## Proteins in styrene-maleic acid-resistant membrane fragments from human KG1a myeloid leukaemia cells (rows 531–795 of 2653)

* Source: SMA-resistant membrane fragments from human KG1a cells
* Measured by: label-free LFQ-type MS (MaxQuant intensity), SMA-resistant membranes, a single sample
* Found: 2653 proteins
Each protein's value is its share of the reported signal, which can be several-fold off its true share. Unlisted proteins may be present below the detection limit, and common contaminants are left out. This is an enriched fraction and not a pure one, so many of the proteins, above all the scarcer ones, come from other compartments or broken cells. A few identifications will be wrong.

{"gene_name": "EIF3C/EIF3CL", "abundance (%)": 0.027}
{"gene_name": "B3KN06", "abundance (%)": 0.027}
{"gene_name": "EIF2S2", "abundance (%)": 0.027}
{"gene_name": "SEPTIN6", "abundance (%)": 0.027}
{"gene_name": "APEX1", "abundance (%)": 0.027}
{"gene_name": "TMED10", "abundance (%)": 0.027}
{"gene_name": "PTPRG", "abundance (%)": 0.027}
{"gene_name": "RUVBL1", "abundance (%)": 0.027}
{"gene_name": "RAB2A", "abundance (%)": 0.027}
{"gene_name": "PSMC5", "abundance (%)": 0.027}
{"gene_name": "AARS1", "abundance (%)": 0.027}
{"gene_name": "SUPT16H", "abundance (%)": 0.026}
{"gene_name": "SF3A1", "abundance (%)": 0.026}
{"gene_name": "LAPTM5", "abundance (%)": 0.026}
{"gene_name": "MIF", "abundance (%)": 0.026}
{"gene_name": "VARS1", "abundance (%)": 0.026}
{"gene_name": "HSD17B10", "abundance (%)": 0.026}
{"gene_name": "SAE1", "abundance (%)": 0.026}
{"gene_name": "CAT", "abundance (%)": 0.026}
{"gene_name": "EHD1", "abundance (%)": 0.026}
{"gene_name": "HNRNPUL1", "abundance (%)": 0.026}
{"gene_name": "VAPA", "abundance (%)": 0.026}
{"gene_name": "AFG3L2", "abundance (%)": 0.026}
{"gene_name": "RARS1", "abundance (%)": 0.026}
{"gene_name": "CDK12", "abundance (%)": 0.026}
{"gene_name": "FKBP3", "abundance (%)": 0.026}
{"gene_name": "ICAM3", "abundance (%)": 0.026}
{"gene_name": "ERP29", "abundance (%)": 0.026}
{"gene_name": "NARS1", "abundance (%)": 0.026}
{"gene_name": "HADH", "abundance (%)": 0.025}
{"gene_name": "YWHAQ", "abundance (%)": 0.025}
{"gene_name": "DPEP1", "abundance (%)": 0.025}
{"gene_name": "SELENOH", "abundance (%)": 0.025}
{"gene_name": "IDH2", "abundance (%)": 0.025}
{"gene_name": "SLC1A5", "abundance (%)": 0.025}
{"gene_name": "RAB14", "abundance (%)": 0.025}
{"gene_name": "PPA1", "abundance (%)": 0.025}
{"gene_name": "SRPRB", "abundance (%)": 0.025}
{"gene_name": "EIF3D", "abundance (%)": 0.025}
{"gene_name": "TMSB10", "abundance (%)": 0.025}
{"gene_name": "MACROD1", "abundance (%)": 0.025}
{"gene_name": "IPO5", "abundance (%)": 0.025}
{"gene_name": "DNAJC9", "abundance (%)": 0.025}
{"gene_name": "DNAJA1", "abundance (%)": 0.025}
{"gene_name": "RBM8A", "abundance (%)": 0.025}
{"gene_name": "TXNL1", "abundance (%)": 0.025}
{"gene_name": "ECH1", "abundance (%)": 0.025}
{"gene_name": "HSPA4", "abundance (%)": 0.025}
{"gene_name": "PRPF19", "abundance (%)": 0.024}
{"gene_name": "STK38", "abundance (%)": 0.024}
{"gene_name": "RANBP3", "abundance (%)": 0.024}
{"gene_name": "EIF3F", "abundance (%)": 0.024}
{"gene_name": "PDIA4", "abundance (%)": 0.024}
{"gene_name": "HNRNPA0", "abundance (%)": 0.024}
{"gene_name": "STMN2", "abundance (%)": 0.024}
{"gene_name": "AIMP1", "abundance (%)": 0.024}
{"gene_name": "UBA2", "abundance (%)": 0.024}
{"gene_name": "CDK6", "abundance (%)": 0.024}
{"gene_name": "CAND1", "abundance (%)": 0.024}
{"gene_name": "RTN4", "abundance (%)": 0.024}
{"gene_name": "PSMC4", "abundance (%)": 0.023}
{"gene_name": "RAC2", "abundance (%)": 0.023}
{"gene_name": "MYH1", "abundance (%)": 0.023}
{"gene_name": "PEPD", "abundance (%)": 0.023}
{"gene_name": "AK2", "abundance (%)": 0.023}
{"gene_name": "GMPS", "abundance (%)": 0.023}
{"gene_name": "SYPL1", "abundance (%)": 0.023}
{"gene_name": "TCEA1", "abundance (%)": 0.023}
{"gene_name": "EIF4A3", "abundance (%)": 0.023}
{"gene_name": "MAPRE1", "abundance (%)": 0.023}
{"gene_name": "KPNA2", "abundance (%)": 0.023}
{"gene_name": "LASP1", "abundance (%)": 0.023}
{"gene_name": "HINT1", "abundance (%)": 0.023}
{"gene_name": "ILKAP", "abundance (%)": 0.023}
{"gene_name": "LMAN2", "abundance (%)": 0.023}
{"gene_name": "ATP2A2", "abundance (%)": 0.023}
{"gene_name": "NDUFC2/NDUFC2-KCTD14", "abundance (%)": 0.023}
{"gene_name": "EIF5B", "abundance (%)": 0.023}
{"gene_name": "CYRIB", "abundance (%)": 0.023}
{"gene_name": "QARS1", "abundance (%)": 0.023}
{"gene_name": "CSK", "abundance (%)": 0.022}
{"gene_name": "RPL36", "abundance (%)": 0.022}
{"gene_name": "SLIRP", "abundance (%)": 0.022}
{"gene_name": "SRSF3", "abundance (%)": 0.022}
{"gene_name": "HADHA", "abundance (%)": 0.022}
{"gene_name": "STT3A", "abundance (%)": 0.022}
{"gene_name": "LMNB2", "abundance (%)": 0.022}
{"gene_name": "PGM1", "abundance (%)": 0.022}
{"gene_name": "LONP1", "abundance (%)": 0.022}
{"gene_name": "CPNE1", "abundance (%)": 0.022}
{"gene_name": "PPP5C", "abundance (%)": 0.022}
{"gene_name": "CS", "abundance (%)": 0.022}
{"gene_name": "H1-3", "abundance (%)": 0.022}
{"gene_name": "ATIC", "abundance (%)": 0.022}
{"gene_name": "EZR", "abundance (%)": 0.022}
{"gene_name": "PPM1G", "abundance (%)": 0.022}
{"gene_name": "BSG", "abundance (%)": 0.022}
{"gene_name": "YWHAG", "abundance (%)": 0.022}
{"gene_name": "PUF60", "abundance (%)": 0.021}
{"gene_name": "HNRNPDL", "abundance (%)": 0.021}
{"gene_name": "SNRPA", "abundance (%)": 0.021}
{"gene_name": "MAGOHB", "abundance (%)": 0.021}
{"gene_name": "EIF3G", "abundance (%)": 0.021}
{"gene_name": "MPP1", "abundance (%)": 0.021}
{"gene_name": "DYNC1LI1", "abundance (%)": 0.021}
{"gene_name": "TYMS", "abundance (%)": 0.021}
{"gene_name": "EPB41L2", "abundance (%)": 0.021}
{"gene_name": "NME1", "abundance (%)": 0.021}
{"gene_name": "MARCKS", "abundance (%)": 0.021}
{"gene_name": "NPEPPS", "abundance (%)": 0.021}
{"gene_name": "CSNK2A1/CSNK2A3", "abundance (%)": 0.021}
{"gene_name": "DNASE1L1", "abundance (%)": 0.021}
{"gene_name": "ATP5PO", "abundance (%)": 0.021}
{"gene_name": "TTLL12", "abundance (%)": 0.021}
{"gene_name": "SRSF9", "abundance (%)": 0.021}
{"gene_name": "PSMC2", "abundance (%)": 0.021}
{"gene_name": "HP1BP3", "abundance (%)": 0.021}
{"gene_name": "IDH1", "abundance (%)": 0.021}
{"gene_name": "UBE2K", "abundance (%)": 0.021}
{"gene_name": "TMEM256", "abundance (%)": 0.021}
{"gene_name": "COPB2", "abundance (%)": 0.021}
{"gene_name": "SRRM2", "abundance (%)": 0.02}
{"gene_name": "RPS27", "abundance (%)": 0.02}
{"gene_name": "NDUFS5", "abundance (%)": 0.02}
{"gene_name": "HPRT1", "abundance (%)": 0.02}
{"gene_name": "ACO2", "abundance (%)": 0.02}
{"gene_name": "PAK2", "abundance (%)": 0.02}
{"gene_name": "RTRAF", "abundance (%)": 0.02}
{"gene_name": "RPL18A", "abundance (%)": 0.02}
{"gene_name": "STK10", "abundance (%)": 0.02}
{"gene_name": "ZNF207", "abundance (%)": 0.02}
{"gene_name": "PSMD14", "abundance (%)": 0.02}
{"gene_name": "PDHA1", "abundance (%)": 0.02}
{"gene_name": "LRRC59", "abundance (%)": 0.02}
{"gene_name": "PPP2R1A", "abundance (%)": 0.02}
{"gene_name": "SMPDL3B", "abundance (%)": 0.02}
{"gene_name": "SRM", "abundance (%)": 0.019}
{"gene_name": "ARCN1", "abundance (%)": 0.019}
{"gene_name": "NDUFS2", "abundance (%)": 0.019}
{"gene_name": "RBM39", "abundance (%)": 0.019}
{"gene_name": "RPS12", "abundance (%)": 0.019}
{"gene_name": "SFN", "abundance (%)": 0.019}
{"gene_name": "COLGALT1", "abundance (%)": 0.019}
{"gene_name": "ETFA", "abundance (%)": 0.019}
{"gene_name": "WASHC2C", "abundance (%)": 0.019}
{"gene_name": "DNM1L", "abundance (%)": 0.019}
{"gene_name": "UBE2L3", "abundance (%)": 0.019}
{"gene_name": "LAP3", "abundance (%)": 0.019}
{"gene_name": "GNAS", "abundance (%)": 0.019}
{"gene_name": "BZW2", "abundance (%)": 0.019}
{"gene_name": "ANXA11", "abundance (%)": 0.019}
{"gene_name": "AASDHPPT", "abundance (%)": 0.019}
{"gene_name": "PRDX3", "abundance (%)": 0.019}
{"gene_name": "BUB3", "abundance (%)": 0.019}
{"gene_name": "VASP", "abundance (%)": 0.019}
{"gene_name": "NAA15", "abundance (%)": 0.019}
{"gene_name": "BLMH", "abundance (%)": 0.019}
{"gene_name": "KTN1", "abundance (%)": 0.019}
{"gene_name": "SF3A3", "abundance (%)": 0.019}
{"gene_name": "PSMB4", "abundance (%)": 0.019}
{"gene_name": "CDC37", "abundance (%)": 0.019}
{"gene_name": "GFRA1", "abundance (%)": 0.018}
{"gene_name": "TOP2B", "abundance (%)": 0.018}
{"gene_name": "SORD", "abundance (%)": 0.018}
{"gene_name": "CCAR2", "abundance (%)": 0.018}
{"gene_name": "DBNL", "abundance (%)": 0.018}
{"gene_name": "NDUFA5", "abundance (%)": 0.018}
{"gene_name": "HDAC1", "abundance (%)": 0.018}
{"gene_name": "PSMA3", "abundance (%)": 0.018}
{"gene_name": "PPP1R14B", "abundance (%)": 0.018}
{"gene_name": "CYB5R3", "abundance (%)": 0.018}
{"gene_name": "PSMD7", "abundance (%)": 0.018}
{"gene_name": "HNRNPH2", "abundance (%)": 0.018}
{"gene_name": "CD55", "abundance (%)": 0.018}
{"gene_name": "EIF3E", "abundance (%)": 0.018}
{"gene_name": "CAPZA2", "abundance (%)": 0.018}
{"gene_name": "NUCB2", "abundance (%)": 0.018}
{"gene_name": "RPS29", "abundance (%)": 0.018}
{"gene_name": "SH3BGRL", "abundance (%)": 0.018}
{"gene_name": "CHD4", "abundance (%)": 0.018}
{"gene_name": "CNDP2", "abundance (%)": 0.018}
{"gene_name": "ANP32E", "abundance (%)": 0.018}
{"gene_name": "DERL1", "abundance (%)": 0.018}
{"gene_name": "SMARCA5", "abundance (%)": 0.018}
{"gene_name": "LYPLA1", "abundance (%)": 0.018}
{"gene_name": "NDUFA3", "abundance (%)": 0.018}
{"gene_name": "UBTD2", "abundance (%)": 0.018}
{"gene_name": "AGPAT5", "abundance (%)": 0.018}
{"gene_name": "CDC42", "abundance (%)": 0.017}
{"gene_name": "ATXN2L", "abundance (%)": 0.017}
{"gene_name": "C1QBP", "abundance (%)": 0.017}
{"gene_name": "RAD23B", "abundance (%)": 0.017}
{"gene_name": "SCAMP3", "abundance (%)": 0.017}
{"gene_name": "RBM14", "abundance (%)": 0.017}
{"gene_name": "EIF1AX/EIF1AY", "abundance (%)": 0.017}
{"gene_name": "ELOVL5", "abundance (%)": 0.017}
{"gene_name": "DNAJC8", "abundance (%)": 0.017}
{"gene_name": "FHOD1", "abundance (%)": 0.017}
{"gene_name": "PSMD12", "abundance (%)": 0.017}
{"gene_name": "JPT1", "abundance (%)": 0.017}
{"gene_name": "FARSB", "abundance (%)": 0.017}
{"gene_name": "NDUFB5", "abundance (%)": 0.017}
{"gene_name": "SYK", "abundance (%)": 0.017}
{"gene_name": "FDPS", "abundance (%)": 0.017}
{"gene_name": "HMGA1", "abundance (%)": 0.017}
{"gene_name": "B2M", "abundance (%)": 0.016}
{"gene_name": "EIF4E", "abundance (%)": 0.016}
{"gene_name": "SCP2", "abundance (%)": 0.016}
{"gene_name": "RPL30", "abundance (%)": 0.016}
{"gene_name": "RPL32", "abundance (%)": 0.016}
{"gene_name": "FKBP2", "abundance (%)": 0.016}
{"gene_name": "NUDT5", "abundance (%)": 0.016}
{"gene_name": "U2AF1/U2AF1L4", "abundance (%)": 0.016}
{"gene_name": "PSMA4", "abundance (%)": 0.016}
{"gene_name": "FLJ00293", "abundance (%)": 0.016}
{"gene_name": "PPP3CA", "abundance (%)": 0.016}
{"gene_name": "NDUFB3", "abundance (%)": 0.016}
{"gene_name": "AIFM1", "abundance (%)": 0.016}
{"gene_name": "LAMTOR3", "abundance (%)": 0.016}
{"gene_name": "DAZAP1", "abundance (%)": 0.016}
{"gene_name": "HLA-C", "abundance (%)": 0.016}
{"gene_name": "TSN", "abundance (%)": 0.016}
{"gene_name": "CAPG", "abundance (%)": 0.016}
{"gene_name": "SRI", "abundance (%)": 0.016}
{"gene_name": "CPT1A", "abundance (%)": 0.016}
{"gene_name": "ARHGAP25", "abundance (%)": 0.016}
{"gene_name": "CCDC124", "abundance (%)": 0.016}
{"gene_name": "VAMP8", "abundance (%)": 0.016}
{"gene_name": "PCMT1", "abundance (%)": 0.016}
{"gene_name": "AZGP1", "abundance (%)": 0.016}
{"gene_name": "GRK2", "abundance (%)": 0.016}
{"gene_name": "PABPC4", "abundance (%)": 0.016}
{"gene_name": "LBR", "abundance (%)": 0.016}
{"gene_name": "NDUFB11", "abundance (%)": 0.016}
{"gene_name": "SUGT1", "abundance (%)": 0.016}
{"gene_name": "PDCD4", "abundance (%)": 0.015}
{"gene_name": "ARRB1", "abundance (%)": 0.015}
{"gene_name": "DDB1", "abundance (%)": 0.015}
{"gene_name": "CASP1", "abundance (%)": 0.015}
{"gene_name": "ARL6IP5", "abundance (%)": 0.015}
{"gene_name": "DBI", "abundance (%)": 0.015}
{"gene_name": "JPT2", "abundance (%)": 0.015}
{"gene_name": "UBE2L6", "abundance (%)": 0.015}
{"gene_name": "PPP2R2A", "abundance (%)": 0.015}
{"gene_name": "PABPN1", "abundance (%)": 0.015}
{"gene_name": "ITGB1", "abundance (%)": 0.015}
{"gene_name": "PTPRC", "abundance (%)": 0.015}
{"gene_name": "USP14", "abundance (%)": 0.015}
{"gene_name": "EIF5", "abundance (%)": 0.015}
{"gene_name": "DDX19A", "abundance (%)": 0.015}
{"gene_name": "PSMB3", "abundance (%)": 0.015}
{"gene_name": "PSMD4", "abundance (%)": 0.015}
{"gene_name": "H2AC21", "abundance (%)": 0.015}
{"gene_name": "RASGRP2", "abundance (%)": 0.015}
{"gene_name": "RAB5C", "abundance (%)": 0.015}
{"gene_name": "HSPH1", "abundance (%)": 0.015}
{"gene_name": "ANXA2/ANXA2P2", "abundance (%)": 0.015}
{"gene_name": "MBOAT7", "abundance (%)": 0.015}
{"gene_name": "TNPO1", "abundance (%)": 0.015}
{"gene_name": "DLST", "abundance (%)": 0.015}
{"gene_name": "ZYX", "abundance (%)": 0.015}
{"gene_name": "CORO7-PAM16", "abundance (%)": 0.015}
{"gene_name": "PSMD1", "abundance (%)": 0.015}
{"gene_name": "ARHGEF1", "abundance (%)": 0.015}
{"gene_name": "PSIP1", "abundance (%)": 0.015}